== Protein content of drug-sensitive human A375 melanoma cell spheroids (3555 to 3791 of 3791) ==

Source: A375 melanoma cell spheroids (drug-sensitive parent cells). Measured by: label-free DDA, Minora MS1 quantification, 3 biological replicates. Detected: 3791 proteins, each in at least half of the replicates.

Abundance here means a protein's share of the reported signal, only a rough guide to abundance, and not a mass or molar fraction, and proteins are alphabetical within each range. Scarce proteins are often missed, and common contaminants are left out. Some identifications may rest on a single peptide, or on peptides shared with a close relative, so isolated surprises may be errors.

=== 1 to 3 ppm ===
symbol	accession	description
A0A286YET3	A0A286YET3	GDPGP1-like N-terminal domain-containing protein
ANAPC5	Q9UJX4	Anaphase-promoting complex subunit 5
ANO10	C9IZD0	Anoctamin-10
ARHGAP5	Q13017	Rho GTPase-activating protein 5
ARRB1	E9PM35	Beta-arrestin-1
ARSE	F5H324	Arylsulfatase E
ASCC2	Q9H1I8	Activating signal cointegrator 1 complex subunit 2
BAG5	G3V274	BAG family molecular chaperone regulator 5
C7orf26	H7BZK9	Integrator complex subunit 15
C9JAW5	C9JAW5	HIG1 domain-containing protein
CAMK4	D6REY7	Calcium/calmodulin-dependent protein kinase type IV
CCDC83	Q8IWF9	Coiled-coil domain-containing protein 83
COG8	H3BQV3	Conserved oligomeric Golgi complex subunit 8
CRELD2	Q6UXH1	Protein disulfide isomerase CRELD2
CTCF	A0A2R8Y595	Transcriptional repressor CTCF
DGKA	G3V4E1	Diacylglycerol kinase
DHX29	A0A087WYN9	ATP-dependent RNA helicase DHX29
DHX8	F5H658	ATP-dependent RNA helicase DHX8
DOLK	Q9UPQ8	Dolichol kinase
DPAGT1	Q9H3H5	UDP-N-acetylglucosamine--dolichyl-phosphate N-acetylglucosaminephosphotransferase
FNDC3B	Q53EP0	Fibronectin type III domain-containing protein 3B
FTH1	P02794	Ferritin heavy chain
GDE1	Q9NZC3	Glycerophosphodiester phosphodiesterase 1
HAX1	O00165	HCLS1-associated protein X-1
INTS14	B4DJL6	Integrator complex subunit 14
ISOC1	Q96CN7	Isochorismatase domain-containing protein 1
ITGA6	H7BZ97	Integrin alpha-6
KAT7	O95251	Histone acetyltransferase KAT7
KDM5A	E7EV89	Lysine-specific demethylase 5A
LRRC41	Q15345	Leucine-rich repeat-containing protein 41
LRRFIP2	Q9Y608	Leucine-rich repeat flightless-interacting protein 2
MDC1	Q14676	Mediator of DNA damage checkpoint protein 1
MDK	P21741	Midkine
MED23	Q9ULK4	Mediator of RNA polymerase II transcription subunit 23
METTL3	Q86U44	N(6)-adenosine-methyltransferase catalytic subunit METTL3
MFN1	Q8IWA4	Mitofusin-1
MGAT2	Q10469	Alpha-1,6-mannosyl-glycoprotein 2-beta-N-acetylglucosaminyltransferase
MPP1	Q00013	55 kDa erythrocyte membrane protein
NLN	Q9BYT8	Neurolysin, mitochondrial
NUDT19	A8MXV4	Acyl-coenzyme A diphosphatase NUDT19
PCBP4	P57723	Poly(rC)-binding protein 4
PEMT	D3YTC7	Phosphatidylethanolamine N-methyltransferase
PFKFB2	O60825	6-phosphofructo-2-kinase/fructose-2,6-bisphosphatase 2
PIK3R5	Q8WYR1	Phosphoinositide 3-kinase regulatory subunit 5
POLE3	Q9NRF9	DNA polymerase epsilon subunit 3
POLR1A	O95602	DNA-directed RNA polymerase I subunit RPA1
PROCR	Q9UNN8	Endothelial protein C receptor
PRP4K	Q13523	Serine/threonine-protein kinase PRP4 homolog
PTGES	O14684	Prostaglandin E synthase
PTPMT1	Q8WUK0	Phosphatidylglycerophosphatase and protein-tyrosine phosphatase 1
PTPN21	G3V3S6	Tyrosine-protein phosphatase non-receptor type 21
RBIS	A0A087WWE7	Ribosomal biogenesis factor
RBM20	Q5T481	RNA-binding protein 20
RHBDF1	Q96CC6	Inactive rhomboid protein 1
RMDN3	Q96TC7	Regulator of microtubule dynamics protein 3
RNF151	H3BNJ8	RING finger protein 151
RPP40	O75818	Ribonuclease P protein subunit p40
SLC27A4	Q6P1M0	Long-chain fatty acid transport protein 4
SLC37A3	Q8NCC5	Sugar phosphate exchanger 3
SLC50A1	Q5SR67	Sugar transporter SWEET1
SPG7	A0A2R8Y4Y7	Paraplegin
SPOCK1	Q08629	Testican-1
SPTLC2	O15270	Serine palmitoyltransferase 2
SULT1B1	O43704	Sulfotransferase 1B1
SUMF1	E9PF05	Formylglycine-generating enzyme
SYNM	A0A075B7B1	Desmuslin, isoform CRA_a
TAPT1	H0Y985	Transmembrane anterior posterior transformation protein 1 homolog
TBC1D13	Q9NVG8	TBC1 domain family member 13
TEX264	A0A087WTU3	Testis-expressed protein 264
TM7SF3	Q9NS93	Transmembrane 7 superfamily member 3
TMEM41B	Q5BJD5	Transmembrane protein 41B
TMEM87A	Q8NBN3	Transmembrane protein 87A
TRIP11	Q15643	Thyroid receptor-interacting protein 11
TSPYL1	Q9H0U9	Testis-specific Y-encoded-like protein 1
UBAP2	Q5T6F2	Ubiquitin-associated protein 2
UQCRH	P07919	Cytochrome b-c1 complex subunit 6, mitochondrial
URB2	Q14146	Unhealthy ribosome biogenesis protein 2 homolog
VCPIP1	Q96JH7	Deubiquitinating protein VCPIP1
WBP2	Q969T9	WW domain-binding protein 2
WDR81	Q562E7	WD repeat-containing protein 81
YTHDC2	Q9H6S0	3'-5' RNA helicase YTHDC2

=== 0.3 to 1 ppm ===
gene	accession	name
AADAT	Q8N5Z0	Kynurenine/alpha-aminoadipate aminotransferase, mitochondrial
ABCD4	H0YJ82	ATP-binding cassette sub-family D member 4
ABHD11	H7BZ58	Protein ABHD11
ABHD6	C9JNE7	Monoacylglycerol lipase ABHD6
AHR	A0A2R8Y7G1	Aryl hydrocarbon receptor
ALDH6A1	Q02252	Methylmalonate-semialdehyde/malonate-semialdehyde dehydrogenase [acylating], mitochondrial
APLP2	Q06481	Amyloid beta precursor like protein 2
ARHGAP35	Q9NRY4	Rho GTPase-activating protein 35
ARMH3	Q5T2E7	Armadillo-like helical domain-containing protein 3
ARSB	P15848	Arylsulfatase B
ATG9A	Q7Z3C6	Autophagy-related protein 9A
BAG1	Q99933	BAG family molecular chaperone regulator 1
BAP1	H7C4V7	Ubiquitin carboxyl-terminal hydrolase BAP1
BAZ1A	Q9NRL2	Bromodomain adjacent to zinc finger domain protein 1A
BMPR2	Q13873	Bone morphogenetic protein receptor type-2
BPHL	B4DML3	Valacyclovir hydrolase
BRAT1	Q6PJG6	Integrator complex assembly factor BRAT1
C16orf70	H3BS58	UPF0183 protein C16orf70
CAMLG	P49069	Guided entry of tail-anchored proteins factor CAMLG
CD46	P15529	Membrane cofactor protein
CERS5	H0YIG1	Ceramide synthase 5
CFAP100	Q494V2	Cilia- and flagella-associated protein 100
CHM	P24386	Rab proteins geranylgeranyltransferase component A 1
CHRDL1	Q9BU40	Chordin-like protein 1
CLCN3	P51790	H(+)/Cl(-) exchange transporter 3
COMMD4	Q9H0A8	COMM domain-containing protein 4
COPE	O14579	Coatomer subunit epsilon
COPS4	D6RFN0	COP9 signalosome complex subunit 4
COX15	Q7KZN9	Heme A synthase COX15
CPNE8	Q86YQ8	Copine-8
CROT	C9J3D7	Peroxisomal carnitine O-octanoyltransferase
CUL5	Q93034	Cullin-5
CYP51A1	Q16850	Lanosterol 14-alpha demethylase
DCAF1	Q9Y4B6	DDB1- and CUL4-associated factor 1
DCAKD	Q8WVC6	Dephospho-CoA kinase domain-containing protein
DDX10	Q13206	Probable ATP-dependent RNA helicase DDX10
DLG1	Q12959	Disks large homolog 1
DSCC1	Q9BVC3	Sister chromatid cohesion protein DCC1
EBP	Q15125	3-beta-hydroxysteroid-Delta(8),Delta(7)-isomerase
EP400	Q96L91	E1A-binding protein p400
ERCC1	K7ES46	DNA excision repair protein ERCC-1
FAM210B	Q96KR6	Protein FAM210B, mitochondrial
FBLN1	P23142	Fibulin-1
FUNDC1	Q8IVP5	FUN14 domain-containing protein 1
GIT1	A0A0C4DGN6	ARF GTPase-activating protein GIT1
GLT8D2	Q9H1C3	Glycosyltransferase 8 domain-containing protein 2
GLYR1	K7EMM8	Putative oxidoreductase GLYR1
GPR107	G5E994	G protein-coupled receptor 107, isoform CRA_c
GTF3C3	A0A494C1S7	General transcription factor 3C polypeptide 3
H3BQ15	H3BQ15	N-acetylglucosamine-6-phosphate deacetylase
IFI30	P13284	Gamma-interferon-inducible lysosomal thiol reductase
IGSF9	A0A087X128	Protein turtle homolog A
ILKAP	Q9H0C8	Integrin-linked kinase-associated serine/threonine phosphatase 2C
ITPRIP	Q8IWB1	Inositol 1,4,5-trisphosphate receptor-interacting protein
KCNN4	D1MQ08	Intermediate conductance calcium-activated potassium channel protein 4
KDELR2	P33947	ER lumen protein-retaining receptor 2
KDM6A	O15550	Lysine-specific demethylase 6A
KIF11	P52732	Kinesin-like protein KIF11
KIF16B	Q96L93	Kinesin-like protein KIF16B
KLC4	Q9NSK0	Kinesin light chain 4
LPXN	B7Z5P7	Leupaxin
LRRC1	Q9BTT6	Leucine-rich repeat-containing protein 1
LSAMP	Q13449	Limbic system-associated membrane protein
LTBR	P36941	Tumor necrosis factor receptor superfamily member 3
MAN2A1	Q16706	Alpha-mannosidase 2
MAPRE3	C9JB30	Microtubule-associated protein RP/EB family member 3
MFSD5	Q6N075	Molybdate-anion transporter
MMTAG2	Q9BU76	Multiple myeloma tumor-associated protein 2
MOSPD2	Q8NHP6	Motile sperm domain-containing protein 2
MOXD1	Q6UVY6	DBH-like monooxygenase protein 1
MTFR1L	Q9H019	Mitochondrial fission regulator 1-like
MYO18A	Q92614	Unconventional myosin-XVIIIa
MYO19	Q96H55	Unconventional myosin-XIX
NANP	Q8TBE9	N-acylneuraminate-9-phosphatase
NELFA	F8W954	Negative elongation factor A
NR2F2	P24468	COUP transcription factor 2
OGFOD1	A0A0A0MTR2	Prolyl 3-hydroxylase OGFOD1
OR4M2B	A0A0G2JMP0	G_PROTEIN_RECEP_F1_2 domain-containing protein
OSGEP	G3V445	Probable tRNA N6-adenosine threonylcarbamoyltransferase
OTULINL	Q9NUU6	Inactive ubiquitin thioesterase OTULINL
PAIP2	Q9BPZ3	Polyadenylate-binding protein-interacting protein 2
PLCD3	Q8N3E9	1-phosphatidylinositol 4,5-bisphosphate phosphodiesterase delta-3
PLXDC2	Q6UX71	Plexin domain-containing protein 2
POLA1	A6NMQ1	DNA polymerase
POLR3E	A0A0C4DH01	DNA-directed RNA polymerase III subunit RPC5
PPIL1	Q9Y3C6	Peptidyl-prolyl cis-trans isomerase-like 1
PPP2R1B	P30154	Serine/threonine-protein phosphatase 2A 65 kDa regulatory subunit A beta isoform
PTMS	P20962	Parathymosin
PXMP2	Q9NR77	Peroxisomal membrane protein 2
RABL3	C9JXM3	Rab-like protein 3
RAI14	Q9P0K7	Ankycorbin
RANBP6	O60518	Ran-binding protein 6
RAP2C	Q9Y3L5	Ras-related protein Rap-2c
RICTOR	D6R9S6	Rapamycin-insensitive companion of mTOR
RRAS	P10301	Ras-related protein R-Ras
RTKN	Q9BST9	Rhotekin
SHOC2	X6RI37	Leucine-rich repeat protein SHOC-2
SIPA1	F6RY50	Signal-induced proliferation-associated protein 1
SLC11A2	P49281	Natural resistance-associated macrophage protein 2
SLC17A5	Q9NRA2	Sialin
SLC25A10	Q9UBX3	Mitochondrial dicarboxylate carrier
SLC25A26	H0YCZ5	S-adenosylmethionine mitochondrial carrier protein
SLC25A44	E9PGQ0	Solute carrier family 25 member 44
SLC48A1	Q6P1K1	Heme transporter HRG1
SLC49A4	Q96SL1	Solute carrier family 49 member 4
SMG7	Q92540	Nonsense-mediated mRNA decay factor SMG7
SMIM11	P58511	Small integral membrane protein 11
SNX18	Q96RF0	Sorting nexin-18
STAT6	A0A1W2PNW1	Signal transducer and activator of transcription
STK25	O00506	Serine/threonine-protein kinase 25
STK39	Q9UEW8	STE20/SPS1-related proline-alanine-rich protein kinase
STX18	Q9P2W9	Syntaxin-18
STX3	A0A0J9YW33	Syntaxin-3
SUV39H2	H0Y306	Histone-lysine N-methyltransferase SUV39H2
TBK1	A0A494C0A8	Serine/threonine-protein kinase TBK1
THOC1	Q96FV9	THO complex subunit 1
TMEM161A	Q9NX61	Transmembrane protein 161A
TMEM175	Q9BSA9	Endosomal/lysosomal proton channel TMEM175
TNKS1BP1	Q9C0C2	182 kDa tankyrase-1-binding protein
TOM1	O60784	Target of Myb1 membrane trafficking protein
TOMM40L	Q969M1	Mitochondrial import receptor subunit TOM40B
TSPAN31	F8VS78	Tetraspanin-31
TSPAN8	P19075	Tetraspanin-8
TTC27	Q6P3X3	Tetratricopeptide repeat protein 27
TWNK	Q96RR1	Twinkle mtDNA helicase
URB1	O60287	Nucleolar pre-ribosomal-associated protein 1
VAV2	P52735	Guanine nucleotide exchange factor VAV2
VIP	H0Y763	VIP peptides
VPS52	Q8N1B4	Vacuolar protein sorting-associated protein 52 homolog
WAPL	Q7Z5K2	Wings apart-like protein homolog
ZC3HC1	Q86WB0	Zinc finger C3HC-type protein 1
ZNF512B	Q96KM6	Zinc finger protein 512B
ZNF687	F8WCX2	Zinc finger protein 687
ZNFX1	Q5JXR6	NFX1-type zinc finger-containing protein 1

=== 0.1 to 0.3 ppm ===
symbol	protein_id	protein
ACOX3	O15254	Peroxisomal acyl-coenzyme A oxidase 3
AKAP1	Q92667	A-kinase anchor protein 1, mitochondrial
APOL2	Q9BQE5	Apolipoprotein L2
ARMC8	Q8IUR7	Armadillo repeat-containing protein 8
BID	P55957	BH3-interacting domain death agonist
BIN3	E5RHU4	Bridging integrator 3
ENPP4	Q9Y6X5	Bis(5'-adenosyl)-triphosphatase ENPP4
ERG28	Q9UKR5	Ergosterol biosynthetic protein 28 homolog
FAM210A	Q96ND0	Protein FAM210A
KIF3A	Q9Y496	Kinesin-like protein KIF3A
KIF3B	O15066	Kinesin-like protein KIF3B
NAGA	P17050	Alpha-N-acetylgalactosaminidase
NAGPA	K7EPH3	N-acetylglucosamine-1-phosphodiester alpha-N-acetylglucosaminidase
PARP14	Q460N5	Protein mono-ADP-ribosyltransferase PARP14
PARP9	Q8IXQ6	Protein mono-ADP-ribosyltransferase PARP9
PIGO	Q8TEQ8	GPI ethanolamine phosphate transferase 3, catalytic subunit
RSPRY1	Q96DX4	RING finger and SPRY domain-containing protein 1
SH3PXD2A	Q5TCZ1	SH3 and PX domain-containing protein 2A
SLC20A1	Q8WUM9	Sodium-dependent phosphate transporter 1
SYN3	Q4TT46	Synapsin-3
UNC80	Q8N2C7	Protein unc-80 homolog

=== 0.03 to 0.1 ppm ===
gene	accession	protein_name
STX16	Q96NX8	Syntaxin-16D